== PC 36:2 ==

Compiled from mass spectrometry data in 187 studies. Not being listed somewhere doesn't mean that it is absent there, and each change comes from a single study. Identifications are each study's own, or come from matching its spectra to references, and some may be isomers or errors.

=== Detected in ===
blood plasma (Homo sapiens) [24 studies]
liver (Mus musculus) [15 studies]
blood serum (Homo sapiens) [11 studies]
blood plasma (Mus musculus) [10 studies]
feces (Homo sapiens) [5 studies]
blood serum (Mus musculus) [5 studies]
blood plasma (Rattus norvegicus) [5 studies]
brain (Mus musculus) [4 studies]
skeletal muscle (Mus musculus) [4 studies]
head (Drosophila melanogaster) [3 studies]
subcutaneous adipose tissue (Homo sapiens) [3 studies]
kidney (Mus musculus) [3 studies]
cecal contents (Mus musculus) [3 studies]
retina (Mus musculus) [3 studies]
sciatic nerve (Mus musculus) [3 studies]
cerebral cortex (Mus musculus) [3 studies]
blood serum (Rattus norvegicus) [3 studies]
liver (Rattus norvegicus) [3 studies]
breast cancer cell lines (Homo sapiens) [2 studies]
kidney cancer cell lines (Homo sapiens) [2 studies]
liver cancer cell lines (Homo sapiens) [2 studies]
prostate cancer cell lines (Homo sapiens) [2 studies]
stomach cancer cell lines (Homo sapiens) [2 studies]
thyroid cancer cells (Homo sapiens) [2 studies]
urinary tract cancer cells (Homo sapiens) [2 studies]
visceral adipose tissue (Homo sapiens) [2 studies]
urine (Homo sapiens) [2 studies]
white adipose tissue (Homo sapiens) [2 studies]
Huh-7 Lok cells (Homo sapiens) [2 studies]
vitreous humor (Homo sapiens) [2 studies]
liver (Homo sapiens) [2 studies]
iPSC-derived microglia (Homo sapiens) [2 studies]
feces (Mus musculus) [2 studies]
peritoneal macrophages (Mus musculus) [2 studies]
bone marrow-derived macrophages (Mus musculus) [2 studies]
macrophages (Mus musculus) [2 studies]
basal ganglia (Mus musculus) [2 studies]
cerebellum (Mus musculus) [2 studies]
hippocampus (Mus musculus) [2 studies]
hypothalamus (Mus musculus) [2 studies]
medulla (Mus musculus) [2 studies]
midbrain (Mus musculus) [2 studies]
olfactory bulb (Mus musculus) [2 studies]
pons (Mus musculus) [2 studies]
thalamus (Mus musculus) [2 studies]
lung airways (Mus musculus) [2 studies]
colon (Rattus norvegicus) [2 studies]
cultured cells (Trypanosoma brucei brucei) [2 studies]
feces (microbial community with Homo sapiens) [2 studies]
eggs (Aedes albopictus) [1 study]
bulb (Allium sativum) [1 study]
shoot (Arabidopsis thaliana) [1 study]
leaf (Arabidopsis thaliana) [1 study]
root (Arabidopsis thaliana) [1 study]
blood plasma (Bos taurus) [1 study]
uterine flush (Bos taurus) [1 study]
follicular fluid (Bos taurus) [1 study]
blood serum (Bos taurus) [1 study]
duodenum (Canis lupus familiaris) [1 study]
ileum (Canis lupus familiaris) [1 study]
blood plasma (Canis lupus familiaris) [1 study]
skeletal muscle (Danio rerio) [1 study]
larva (Danio rerio) [1 study]
fruit (Fragaria x ananassa) [1 study]
whole body (Haemonchus contortus) [1 study]
autonomic ganglia cancer cell lines (Homo sapiens) [1 study]
biliary tract cancer cell lines (Homo sapiens) [1 study]
bone cancer cell lines (Homo sapiens) [1 study]
central nervous system cancer cell lines (Homo sapiens) [1 study]
endometrium cancer cell lines (Homo sapiens) [1 study]
haematopoietic and lymphoid cancer cell lines (Homo sapiens) [1 study]
large intestine cancer cell lines (Homo sapiens) [1 study]
lung cancer cell lines (Homo sapiens) [1 study]
esophagus cancer cell lines (Homo sapiens) [1 study]
ovary cancer cell lines (Homo sapiens) [1 study]
pancreas cancer cell lines (Homo sapiens) [1 study]
pleura cancer cell lines (Homo sapiens) [1 study]
salivary gland cancer cell lines (Homo sapiens) [1 study]
skin cancer cell lines (Homo sapiens) [1 study]
soft tissue cancer cell lines (Homo sapiens) [1 study]
upper aerodigestive tract cancer cell lines (Homo sapiens) [1 study]
MDA-MB-468 cells (Homo sapiens) [1 study]
SKOV3IP1 cells (Homo sapiens) [1 study]
adipocytes (Homo sapiens) [1 study]
kidney (Homo sapiens) [1 study]
bronchoalveolar lavage fluid (Homo sapiens) [1 study]
Huh7 cells (Homo sapiens) [1 study]
GSC 8-11 cells (Homo sapiens) [1 study]
pancreatic cyst fluid (Homo sapiens) [1 study]
skeletal muscle (Homo sapiens) [1 study]
muscle (Homo sapiens) [1 study]
cerebrospinal fluid (Homo sapiens) [1 study]
AML cell lines (Homo sapiens) [1 study]
B-cell ALL cell lines (Homo sapiens) [1 study]
B-cell lymphoma cell lines (Homo sapiens) [1 study]
CML cell lines (Homo sapiens) [1 study]
Ewing sarcoma cell lines (Homo sapiens) [1 study]
T-cell ALL cell lines (Homo sapiens) [1 study]
T-cell lymphoma cell lines (Homo sapiens) [1 study]
bile duct cancer cell lines (Homo sapiens) [1 study]
chondrosarcoma cell lines (Homo sapiens) [1 study]
colorectal cancer cell lines (Homo sapiens) [1 study]
endometrial cancer cell lines (Homo sapiens) [1 study]
esophageal cancer cell lines (Homo sapiens) [1 study]
giant cell tumor cells (Homo sapiens) [1 study]
glioma cells (Homo sapiens) [1 study]
other leukemia cell lines (Homo sapiens) [1 study]
NSCLC cell lines (Homo sapiens) [1 study]
small cell lung cancer cells (Homo sapiens) [1 study]
Burkitt lymphoma cell lines (Homo sapiens) [1 study]
diffuse large B-cell lymphoma cell lines (Homo sapiens) [1 study]
Hodgkin lymphoma cell lines (Homo sapiens) [1 study]
medulloblastoma cell lines (Homo sapiens) [1 study]
melanoma cell lines (Homo sapiens) [1 study]
mesothelioma cell lines (Homo sapiens) [1 study]
multiple myeloma cells (Homo sapiens) [1 study]
neuroblastoma cell lines (Homo sapiens) [1 study]
osteosarcoma cell lines (Homo sapiens) [1 study]
ovarian cancer cell lines (Homo sapiens) [1 study]
pancreatic cancer cell lines (Homo sapiens) [1 study]
soft tissue sarcoma cells (Homo sapiens) [1 study]
upper aerodigestive cancer cells (Homo sapiens) [1 study]
K562 cells (Homo sapiens) [1 study]
iPSC-derived cardiomyocytes (Homo sapiens) [1 study]
BT-549 cells (Homo sapiens) [1 study]
CD4+ T cells (Homo sapiens) [1 study]
breast milk (Homo sapiens) [1 study]
jejunum lumen (Homo sapiens) [1 study]
melanoma xenograft tumor (Homo sapiens with Mus musculus) [1 study]
esophagus (Homo sapiens) [1 study]
prostate (Homo sapiens) [1 study]
22Rv1 cells (Homo sapiens) [1 study]
BE(1)N cells (Homo sapiens) [1 study]
BE(2) cells (Homo sapiens) [1 study]
CHLA-122 cells (Homo sapiens) [1 study]
CHLA-136 cells (Homo sapiens) [1 study]
CHLA-15 cells (Homo sapiens) [1 study]
CHLA-20 cells (Homo sapiens) [1 study]
COG-N-144 cells (Homo sapiens) [1 study]
COG-N-145 cells (Homo sapiens) [1 study]
induced pluripotent stem cells (Homo sapiens) [1 study]
pluripotent stem cells (Homo sapiens) [1 study]
definitive endoderm (Homo sapiens) [1 study]
anterior foregut endoderm (Homo sapiens) [1 study]
lung progenitor cells (Homo sapiens) [1 study]
hepatocytes (Homo sapiens) [1 study]
HCT116 cells (Homo sapiens) [1 study]
umbilical cord blood plasma (Homo sapiens) [1 study]
cord blood plasma (Homo sapiens) [1 study]
HOG cells (Homo sapiens) [1 study]
brain organoids (Homo sapiens) [1 study]
HepG2 cells (Homo sapiens) [1 study]
prostate cell lines (Homo sapiens) [1 study]
adipose stem cells (Homo sapiens) [1 study]
intestinal lumen (Homo sapiens) [1 study]
stool (Homo sapiens) [1 study]
HEK293T cells (Homo sapiens) [1 study]
neutrophils (Homo sapiens) [1 study]
thyroid (Homo sapiens) [1 study]
A375 cells (Homo sapiens) [1 study]
hippocampus (Homo sapiens) [1 study]
MIA PaCa-2 cells (Homo sapiens) [1 study]
frontal cortex (Homo sapiens) [1 study]
blood (Homo sapiens) [1 study]
foreskin fibroblasts (Homo sapiens with human cytomegalovirus) [1 study]
foreskin fibroblasts (Homo sapiens) [1 study]
foreskin fibroblasts (Homo sapiens with Human betaherpesvirus 5) [1 study]
umbilical vein endothelial cells (Homo sapiens) [1 study]
ARPE-19 cells (Homo sapiens) [1 study]
MRC-5 cells (Homo sapiens) [1 study]
MRC-9 cells (Homo sapiens) [1 study]
HEK293 cells (Homo sapiens) [1 study]
glioblastoma stem cells (Homo sapiens) [1 study]
microglia (Homo sapiens) [1 study]
A549 cells (Homo sapiens) [1 study]
foreskin fibroblasts (Human betaherpesvirus 5) [1 study]
umbilical vein endothelial cells (Human betaherpesvirus 5) [1 study]
ARPE-19 cells (Human betaherpesvirus 5) [1 study]
MRC-5 cells (Human betaherpesvirus 5) [1 study]
MRC-9 cells (Human betaherpesvirus 5) [1 study]
leaf (Lactuca sativa) [1 study]
fruit (Malus domestica) [1 study]
brain (Mesocricetus auratus) [1 study]
juvenile whole animal (Metacarcinus magister) [1 study]
adrenal gland (Mus musculus) [1 study]
brown adipose tissue (Mus musculus) [1 study]
ear skin (Mus musculus) [1 study]
eye (Mus musculus) [1 study]
small intestine (Mus musculus) [1 study]
testis (Mus musculus) [1 study]
white adipose tissue (Mus musculus) [1 study]
embryonic fibroblasts (Mus musculus) [1 study]
embryonic stem cells (Mus musculus) [1 study]
induced pluripotent stem cells (Mus musculus) [1 study]
proximal small intestine (Mus musculus) [1 study]
distal small intestine (Mus musculus) [1 study]
gastric antrum (Mus musculus) [1 study]
gastric corpus (Mus musculus) [1 study]
dorsal root ganglion (Mus musculus) [1 study]
epididymal adipose tissue (Mus musculus) [1 study]
cecum (Mus musculus) [1 study]
cecum (Mus musculus with Bacteroides thetaiotaomicron) [1 study]
RAW264.7 cells (Mus musculus) [1 study]
gastroesophageal junction (Mus musculus) [1 study]
entorhinal cortex (Mus musculus) [1 study]
primary visual cortex (Mus musculus) [1 study]
cortical neurons (Mus musculus) [1 study]
activated B cells (Mus musculus) [1 study]
CH12 cells (Mus musculus) [1 study]
C2C12 cells (Mus musculus) [1 study]
blood serum (Mus musculus with Toxoplasma gondii) [1 study]
heart (Mus musculus) [1 study]
spinal cord (Mus musculus) [1 study]
lung (Mus musculus) [1 study]
pancreatic tumor cancer cells (Mus musculus) [1 study]
embryonic cerebral cortex (Mus musculus) [1 study]
CD4+ T cells (Mus musculus) [1 study]
portal vein plasma (Mus musculus) [1 study]
microglia (Mus musculus) [1 study]
cortex (Mus musculus) [1 study]
leaf (Ocimum basilicum) [1 study]
blood serum (Oncorhynchus mykiss) [1 study]
supraspinatus muscle (Rattus norvegicus) [1 study]
distal colon (Rattus norvegicus) [1 study]
intestinal neoplasm (Rattus norvegicus) [1 study]
hippocampus (Rattus norvegicus) [1 study]
cortex (Rattus norvegicus) [1 study]
hypothalamus (Rattus norvegicus) [1 study]
gastrocnemius muscle (Rattus norvegicus) [1 study]
skeletal muscle (vastus lateralis) (Rattus norvegicus) [1 study]
heart (Rattus norvegicus) [1 study]
kidney (Rattus norvegicus) [1 study]
adrenal gland (Rattus norvegicus) [1 study]
spleen (Rattus norvegicus) [1 study]
ovary (Rattus norvegicus) [1 study]
lung (Rattus norvegicus) [1 study]
small intestine (Rattus norvegicus) [1 study]
brown adipose tissue (Rattus norvegicus) [1 study]
white adipose tissue (Rattus norvegicus) [1 study]
vena cava (Rattus norvegicus) [1 study]
cultured cells (Saccharomyces cerevisiae) [1 study]
adult female worms (Schistosoma mansoni) [1 study]
fruit (Solanum lycopersicum) [1 study]

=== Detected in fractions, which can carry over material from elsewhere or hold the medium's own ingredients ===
culture medium (Cricetulus griseus) [1 study]
culture medium (Homo sapiens) [1 study]
endometrial mesenchymal stem cells, culture medium (Homo sapiens) [1 study]
blood plasma, HDL (Homo sapiens) [1 study]
frontal cortex, extracellular vesicles (Homo sapiens) [1 study]
gastric antrum, isolated glands (Mus musculus) [1 study]
gastric corpus, isolated glands (Mus musculus) [1 study]
RAW264.7 cells, dense microsomes (Mus musculus) [1 study]
RAW264.7 cells, mitochondria (Mus musculus) [1 study]
RAW264.7 cells, nucleus (Mus musculus) [1 study]
RAW264.7 cells, plasma membrane (Mus musculus) [1 study]
culture medium (Mus musculus) [1 study]
skeletal muscle, mitochondria (Mus musculus) [1 study]
gastrocnemius muscle, mitochondria (Rattus norvegicus) [1 study]

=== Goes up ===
diet-induced obesity vs lean — blood plasma of male Wistar rats — 2.2-fold (n=4)
long-chain triglyceride ketogenic diet vs control diet — plasma of mice bearing A375 human melanoma xenografts — 1.5-fold (n=11)
LCT-MCT ketogenic diet vs control diet — plasma of mice bearing A375 human melanoma xenografts — 1.5-fold (n=10)
long-chain triglyceride ketogenic diet vs control diet — plasma of mice bearing WM3000 human melanoma xenografts — 2.1-fold (n=12)
LCT-MCT ketogenic diet vs control diet — plasma of mice bearing WM3000 human melanoma xenografts — 2-fold (n=12); this study has 4 more such comparisons
diet-induced obesity vs lean — blood serum of male Wistar rats — 1.6-fold (n=5)
high-fat diet (placebo water) vs chow diet — cecal contents of C57BL/6J mice — 2-fold (n=3)
YPR114w knockout vs wild type — Saccharomyces cerevisiae cells grown in synthetic glucose medium to exponential phase — 1.8-fold (n=3)
esophageal adenocarcinoma vs healthy normal esophagus — esophageal biopsy tissue from patients — 1.5-fold (n=10)
exclusive enteral nutrition diet vs omnivore diet — stool of healthy adult volunteers — 2.3-fold (n=10)
vegan diet vs omnivore diet — stool of healthy adult volunteers — 2-fold (n=8)
CMPD1 (25 µM, 14 days) persister cells vs untreated parent cells — human RKI1 patient-derived glioblastoma stem cells — 3.6-fold (n=3)
TgLC (tamoxifen-induced LIF) vs TgL control, both fasted — liver of TgL and TgLC transgenic mice injected with tamoxifen — 1.8-fold (n=8)
Fads2 knockout vs wild type — skeletal muscle of 8-10 week old male C57BL/6J mice — 1.8-fold (n=3)
8 weeks of endurance training vs sedentary control — vastus lateralis muscle of adult male F344 rats — 1.6-fold (n=5)
Fads2 knockout vs wild type — testis of 8-10 week old male C57BL/6J mice — 2.6-fold (n=3)
focal segmental glomerulosclerosis vs healthy — human urine — 1.6-fold (n=9)
minimal change disease vs healthy — human urine — 1.7-fold (n=10)

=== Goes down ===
db/db diabetic vs db/m control — blood plasma of mice — 1.9-fold (n=5)
pancreatic cancer vs healthy — human blood plasma — 1.9-fold (n=104)
age 24 months vs birth — feces of infants and young children — 4.7-fold (n=40)
Altered Schaedler flora colonization vs germ-free — feces of adult male C57BL/6 mice — 2-fold (n=6)
specific pathogen free microbiota vs germ-free — feces of adult male C57BL/6 mice — 2.2-fold (n=6)
specific-pathogen-free microbiota vs germ-free — feces of adult C57BL/6 mice — 1.7-fold (n=6)
GBA1 knockout vs wild type — human iPSC-derived microglia-like cells (iMG) — 1.6-fold (n=3)
370 µM homocysteine for 48 h vs 100 µM methionine at 0 h — human MDA-MB-468 breast cancer cells — 1.5-fold (n=4)
high cholesterol/high fat diet vs normal diet, both Ldlr knockout — thioglycollate-elicited peritoneal macrophages of male mice — 2.2-fold (n=9)
Ldlr knockout vs wild type, both on high cholesterol/high fat diet — thioglycollate-elicited peritoneal macrophages of male mice — 2.7-fold (n=9)
Cre-positive (Myrf loss) vs Cre-negative, 12 weeks after tamoxifen — spinal cord of Plp1-iCKO-Myrf mice — 2.1-fold (n=5)
Cre-positive (Myrf loss) vs Cre-negative, 18 weeks after tamoxifen — spinal cord of Plp1-iCKO-Myrf mice — 1.9-fold (n=8)
Cre-positive (Myrf loss) vs Cre-negative, 24 weeks after tamoxifen — spinal cord of Plp1-iCKO-Myrf mice — 1.6-fold (n=3)

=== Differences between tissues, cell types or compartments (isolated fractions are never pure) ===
bone marrow-derived macrophages vs resident peritoneal macrophages — Mus musculus — 2.7-fold lower (n=6)
bone marrow-derived macrophages vs resident peritoneal macrophages — Mus musculus — 2.8-fold lower (n=6)
colon vs ileum — Canis lupus familiaris — 4-fold lower (n=6)
cord blood vs first trimester maternal plasma — Homo sapiens — 1.9-fold lower (n=44)